**Srgap2, SLIT-ROBO Rho GTPase-activating protein 2 in Rattus norvegicus**

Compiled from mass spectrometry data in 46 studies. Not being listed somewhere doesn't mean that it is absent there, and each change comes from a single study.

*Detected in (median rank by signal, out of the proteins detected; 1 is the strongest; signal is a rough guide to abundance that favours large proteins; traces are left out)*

* cortical neurons — rank 560 of 3300 (2 studies, 520 to 600)
* medial prefrontal cortex — rank 840 of 4500 (1 study)
* frontal cortex — rank 1200 of 5800 (2 studies, 1200 to 1300)
* RCS cells — rank 950 of 3400 (1 study)
* hippocampus — rank 1400 of 4600 (8 studies, middle half 950 to 1700)
* lateral septum — rank 1300 of 3800 (1 study)
* NR8383 cells — rank 1700 of 6000 (1 study)
* cerebellum molecular layer — rank 1700 of 5100 (1 study)
* Sertoli cells — rank 1600 of 4400 (1 study)
* brain — rank 1500 of 3300 (5 studies, 320 to 2300)
* medial amygdala — rank 1900 of 4500 (1 study)
* neurointermediate lobe of pituitary — rank 2600 of 7400 (2 studies, 1900 to 3200)
* nucleus accumbens — rank 2400 of 5900 (2 studies, 1800 to 2900)
* lung — rank 2800 of 7600 (2 studies, 2200 to 3500)
* spermatocytes — rank 2300 of 4300 (1 study)
* neocortex — rank 2000 of 3300 (1 study)
* primitive heart tube — rank 2900 of 7100 (1 study)
* cerebellar white matter — rank 2400 of 4900 (1 study)
* spinal cord — rank 2900 of 6200 (3 studies, 1700 to 3900)
* kidney — rank 3400 of 7300 (3 studies, 3300 to 4700)
* bone marrow mesenchymal stromal cells — rank 3400 of 7300 (1 study)
* heart primordium — rank 3400 of 7200 (1 study)
* cardiomyocytes — rank 3000 of 5500 (1 study)
* oligodendrocyte precursor cells — rank 2400 of 3400 (1 study)
* spermatids — rank 2700 of 4200 (1 study)
* trigeminal ganglion — rank 3100 of 4800 (1 study)
* cultured neuronal cells — rank 3600 of 6300 (1 study)
* testis — rank 3600 of 5600 (1 study)
* heart — rank 4000 of 6700 (1 study)
* glomerulus — rank 4100 of 6200 (1 study)
* INS-1E cells — rank 5800 of 10000 (1 study)

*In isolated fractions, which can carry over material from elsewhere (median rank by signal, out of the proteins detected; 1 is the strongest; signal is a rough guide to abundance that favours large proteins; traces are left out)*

* cultured neurons, membranes — rank 390 of 2300 (1 study)
* hippocampus, synaptoneurosomes — rank 570 of 3800 (1 study)
* frontal cortex, synaptosomes — rank 1200 of 6700 (1 study)

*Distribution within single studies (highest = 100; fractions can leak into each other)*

* lung 100, kidney 48, testis 47

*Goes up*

* neonatal rat ventricular myocytes in culture | Tbx18 transduction vs GFP transduction | 1.3x (n=5)

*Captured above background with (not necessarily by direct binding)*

* GST-14-3-3 epsilon pull-downs from cortical neuron lysate of embryonic rats | wild-type 14-3-3 pull-down vs K49E mutant 14-3-3 pull-down, both with vehicle | quantified only in WT vehicle (n=3)

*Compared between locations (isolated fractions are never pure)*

* Rattus norvegicus INS-1E cells | cytoplasm vs total lysate | 1.5x higher (n=3)
* Rattus norvegicus | lung vs kidney | 1.9x higher (n=4)

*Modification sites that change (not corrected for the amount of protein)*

* S990 phosphorylation (D4A208): differentiated rat L6 myotubes | hyperosmotic stress vs untreated | 1.8x higher (n=3)
* S993 phosphorylation (D4A208): differentiated rat L6 myotubes | hyperosmotic stress vs untreated | 1.8x higher (n=3)